Tb927.7.6180 – hypothetical protein, conserved, Trypanosoma brucei

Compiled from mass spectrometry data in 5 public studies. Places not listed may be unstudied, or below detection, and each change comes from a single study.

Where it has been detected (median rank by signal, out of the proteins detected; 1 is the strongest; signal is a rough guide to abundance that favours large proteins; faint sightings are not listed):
- bloodstream form [#910 of 3900 (1 study)]
- cultured cells [#1900 of 3700 (3 studies, 1500 to 2200)]

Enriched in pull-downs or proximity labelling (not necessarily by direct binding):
- Y14-TurboID pull-down vs parental control [streptavidin pull-downs from soluble fraction of Trypanosoma brucei procyclic cells]: quantified only in Y14 (n=2)